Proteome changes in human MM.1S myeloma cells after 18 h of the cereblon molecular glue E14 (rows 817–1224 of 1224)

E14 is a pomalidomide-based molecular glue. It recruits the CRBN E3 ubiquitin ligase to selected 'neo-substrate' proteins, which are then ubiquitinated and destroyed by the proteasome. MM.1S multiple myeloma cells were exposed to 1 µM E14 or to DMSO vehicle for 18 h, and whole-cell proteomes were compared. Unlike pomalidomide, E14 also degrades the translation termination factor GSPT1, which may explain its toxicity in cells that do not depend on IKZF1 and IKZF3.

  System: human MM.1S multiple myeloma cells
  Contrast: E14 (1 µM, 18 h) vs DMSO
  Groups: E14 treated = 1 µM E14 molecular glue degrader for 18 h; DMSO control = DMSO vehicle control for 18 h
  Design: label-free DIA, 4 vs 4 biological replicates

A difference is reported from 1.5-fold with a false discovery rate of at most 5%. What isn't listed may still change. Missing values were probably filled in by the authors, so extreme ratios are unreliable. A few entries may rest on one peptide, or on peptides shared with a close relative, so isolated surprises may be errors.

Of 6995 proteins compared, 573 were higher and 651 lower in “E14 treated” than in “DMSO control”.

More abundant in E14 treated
gene	factor
UFM1	1.7×
PDCD10	1.7×
SNRPA	1.7×
ERP29	1.7×
MRPL13	1.7×
NENF	1.7×
RNASET2	1.7×
RCN2	1.6×
NDUFA12	1.6×
LMNA	1.6×
FKBP2	1.6×
GAPDHS	1.6×
MRRF	1.6×
MRPL11	1.6×
GOLGA8J/GOLGA8K/GOLGA8T	1.6×
CDNF	1.6×
ZBTB7B	1.6×
PCDH15	1.6×
NDUFA7	1.6×
SLC4A2	1.6×
METAP1D	1.6×
FAH	1.6×
EFR3A	1.6×
ATP6V1C1	1.6×
MGME1	1.6×
HSPA9	1.6×
B3GLCT	1.6×
HSPA13	1.6×
MTERF3	1.6×
CAST	1.6×
MRPL28	1.6×
MRPS9	1.6×
PARS2	1.6×
PRDM15	1.6×
MYH10/MYH14	1.6×
NIPSNAP2	1.6×
ECHDC1	1.6×
MRPL53	1.6×
FECH	1.6×
LHPP	1.6×
PCYOX1L	1.6×
XPNPEP3	1.6×
MGAT5	1.6×
BAZ1B	1.6×
TSPAN31	1.6×
CDK5RAP3	1.6×
UGGT1	1.6×
SUB1	1.6×
WDR20	1.6×
MARS2	1.6×
HEXB	1.6×
IDH3G	1.6×
PYCR2	1.6×
AMACR	1.6×
TOR1AIP1	1.6×
MYL12B/MYL12A	1.6×
LONP1	1.6×
NMNAT3	1.6×
CLN5	1.6×
RPLP1	1.6×
MRPS5	1.6×
MSRB3	1.6×
MRPL43	1.6×
RREB1	1.6×
MRPL32	1.6×
ACP6	1.6×
CFL2	1.6×
ERH	1.6×
MRPL9	1.6×
POFUT2	1.6×
TMOD2	1.6×
PSMA6	1.6×
MRM1	1.6×
IVD	1.6×
MRPL27	1.6×
TRNT1	1.6×
MRPL10	1.6×
WDR5	1.6×
GLUL	1.6×
POGLUT1	1.6×
SETSIP/SET	1.6×
MRPL30	1.6×
ZNF800	1.6×
ARSB	1.6×
TLE1/TLE4	1.6×
AKR1B10	1.6×
POM121C	1.6×
ISOC1	1.6×
CASK	1.6×
VAMP7	1.6×
DPP7	1.6×
STX12	1.6×
MALSU1	1.6×
TRMU	1.6×
ATP6V1E1	1.6×
SCO1	1.6×
MRPS14	1.6×
MRPS34	1.6×
ENO3	1.6×
CTSS	1.6×
MTRF1L	1.6×
IL4I1	1.6×
ACAD9	1.6×
CPS1	1.6×
TUBB3/TUBB6	1.6×
GLRX5	1.6×
HTRA2	1.6×
SDHAF3	1.5×
CPT2	1.5×
FUCA1	1.5×
NDUFS6	1.5×
IDI1	1.5×
AP1S2	1.5×
LRPPRC	1.5×
HMGA1	1.5×
NME6	1.5×
NDUFV2	1.5×
ENPP4	1.5×
SNRPB	1.5×
FEM1A	1.5×
NAXE	1.5×
PSMB3	1.5×
MRPS15	1.5×
SLCO4A1	1.5×
MRPL24	1.5×
LAMTOR3	1.5×
COX4I1	1.5×
NDUFS7	1.5×
POM121	1.5×
NUDT5	1.5×
L2HGDH	1.5×
ALDH9A1	1.5×
DNAJC10	1.5×
GSTA3	1.5×
CD28	1.5×
ATP6V0D1	1.5×
ERLEC1	1.5×
CTH	1.5×
PTGES2	1.5×
MRPL57	1.5×
MZB1	1.5×
ATPAF1	1.5×
PNPLA8	1.5×
PSME2	1.5×
NUP58	1.5×
TXNL4A	1.5×
CBS	1.5×
H1-1	1.5×
DAP3	1.5×
PLEC	1.5×
ALDH2	1.5×
ISCA2	1.5×
NAP1L1	1.5×
GPT2	1.5×
TIMM8A	1.5×
PSMB4	1.5×
GAA	1.5×
NDUFV1	1.5×
AK2	1.5×
PRUNE2	1.5×
GXYLT1	1.5×
PLBD2	1.5×
NT5C	1.5×
DCXR	1.5×
MRPS18B	1.5×

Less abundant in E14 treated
gene	factor
PABIR2	1.7×
MRNIP	1.7×
RTF2	1.7×
ARL14EP	1.7×
EEF2KMT/FAM86B2/FAM86B1	1.7×
PRC1	1.7×
SELPLG	1.7×
USP33	1.7×
RAD51AP1	1.7×
AAMP	1.7×
PLEKHA2	1.7×
MASTL	1.7×
CEP152	1.7×
RIOK2	1.7×
RHOT2	1.7×
SYF2	1.7×
PDCD4	1.7×
GEMIN8	1.7×
TSR3	1.7×
HJURP	1.7×
DOHH	1.7×
HERC5	1.7×
KPNA2	1.7×
CCNB1	1.7×
EEF2K	1.7×
AMBRA1	1.7×
ZNFX1	1.7×
UBXN2A	1.7×
LRPAP1	1.7×
UBN2	1.7×
DHRS7B	1.7×
WRN	1.7×
MGRN1	1.7×
NKIRAS2	1.7×
GGNBP2	1.7×
WDR6	1.7×
KNSTRN	1.7×
GPBP1	1.7×
DNMT3A	1.7×
NR1H2	1.7×
AHR	1.7×
ANKRD27	1.7×
EZH2	1.7×
NABP1	1.7×
SURF2	1.7×
NCOA3	1.7×
IRAK1	1.7×
MFN1	1.7×
MORF4L2	1.7×
WDR87	1.7×
TIMP2	1.7×
CEP63	1.7×
HPS3	1.7×
CACUL1	1.7×
CETN3	1.7×
EPC2	1.7×
EEIG1	1.7×
CFAP410	1.7×
DHX34	1.7×
ZNHIT2	1.7×
EDRF1	1.7×
EEF1AKMT4/EEF1AKMT4-ECE2	1.7×
GMNN	1.7×
HAUS7	1.7×
SMC4	1.7×
DEPTOR	1.7×
SH2B2	1.7×
CTC1	1.7×
DDX56	1.7×
DTX3	1.7×
BIRC2	1.7×
POGK	1.7×
CCNA2	1.6×
CHTOP	1.6×
OFD1	1.6×
TRIM47	1.6×
DALRD3	1.6×
TYSND1	1.6×
CEP85	1.6×
NTMT1	1.6×
TMEM102	1.6×
KANSL1	1.6×
PBK	1.6×
WRNIP1	1.6×
NUB1	1.6×
CHTF18	1.6×
ZNF281	1.6×
E2F8	1.6×
TENT5C	1.6×
ANKRD36B/ANKRD36/ANKRD36C	1.6×
BCL2L1	1.6×
APP	1.6×
ATAD2B	1.6×
UHRF1	1.6×
BID	1.6×
JSRP1	1.6×
SQSTM1	1.6×
NCAPH	1.6×
NCAPD2	1.6×
CCDC61	1.6×
GRK2/GRK3	1.6×
CCDC7	1.6×
NUBP2	1.6×
TAF7	1.6×
RAF1	1.6×
TRIM25	1.6×
AGGF1	1.6×
UBE2G2	1.6×
HMCES	1.6×
DHFR	1.6×
TOMM22	1.6×
ANKRD54	1.6×
ITPK1	1.6×
ENDOG	1.6×
UCKL1	1.6×
ANKRD40	1.6×
NOSIP	1.6×
HAUS5	1.6×
ANKRD50	1.6×
ZNF460	1.6×
GEMIN4	1.6×
NEK7	1.6×
GATD1	1.6×
RAD54L2	1.6×
SSU72	1.6×
TOPORS	1.6×
TTC33	1.6×
SCML2	1.6×
NFATC3	1.6×
ZNHIT6	1.6×
AMPD1/AMPD3	1.6×
ANKRD12	1.6×
KANK4/KANK2	1.6×
CIP2A	1.6×
RGS14	1.6×
PTK2B	1.6×
RASSF2	1.6×
RPAP2	1.6×
ZZZ3	1.6×
MTF2	1.6×
NCAPD3	1.6×
TOP3A	1.6×
STK38	1.6×
RUSC1	1.6×
RNF10	1.6×
FBXO42	1.6×
UBE2B	1.6×
NCAPG	1.6×
NOP53	1.6×
CRIPT	1.6×
KIF23	1.6×
MRTFA	1.6×
ARFGEF3	1.6×
DCAF7	1.6×
DDX20	1.6×
PYROXD1	1.6×
POLR3K	1.6×
WDTC1	1.6×
ZC3H8	1.6×
PCGF6	1.6×
MPLKIP	1.6×
TNK2	1.6×
DHX37	1.6×
NTPCR	1.6×
FANCD2	1.6×
ZBTB11	1.6×
IPO8	1.6×
SMN1	1.6×
PDCL	1.6×
MAP3K2	1.6×
CLUH	1.6×
NCF2	1.6×
GPRIN3	1.6×
N4BP2	1.6×
ARHGEF2	1.6×
CRNKL1	1.6×
RPS6KB2	1.6×
TRMT2A	1.6×
ZNF106	1.6×
L3MBTL2	1.5×
PREPL	1.5×
TUT1	1.5×
BRAP	1.5×
IRF4	1.5×
PCYT1A	1.5×
CDK9	1.5×
NFKB2	1.5×
NPRL3	1.5×
CIZ1	1.5×
PPIP5K2	1.5×
ICE2	1.5×
SIK3	1.5×
RXRA	1.5×
ZBTB33	1.5×
NCDN	1.5×
YRDC	1.5×
NOL12	1.5×
RRP36	1.5×
MCRIP2	1.5×
MSH6	1.5×
PCP4	1.5×
BEND3	1.5×
SENP3	1.5×
TRMO	1.5×
NOL9	1.5×
YIPF5	1.5×
PUS7L	1.5×
ELK1	1.5×
TOPBP1	1.5×
LSM11	1.5×
TCAF2	1.5×
SLFN13	1.5×
STAU2	1.5×
AOC1	1.5×
TXNL4B	1.5×
CFAP298	1.5×
THADA	1.5×
CDK14	1.5×
SEMA4B	1.5×
RIMOC1	1.5×
WDR76	1.5×
CHCHD5	1.5×
CARD16	1.5×
YIPF3	1.5×
SLBP	1.5×
LTV1	1.5×
SELENOO	1.5×
SMAD9/SMAD1	1.5×
QSER1	1.5×
HECA	1.5×
SPAG1	1.5×
RNF146	1.5×
ATP6AP1	1.5×
PABPC4	1.5×
DLGAP5	1.5×
PCNT	1.5×
CNTRL	1.5×
GTF3C1	1.5×
KDM5C	1.5×
ARHGAP21	1.5×
TSR1	1.5×
TANGO6	1.5×
DUS1L	1.5×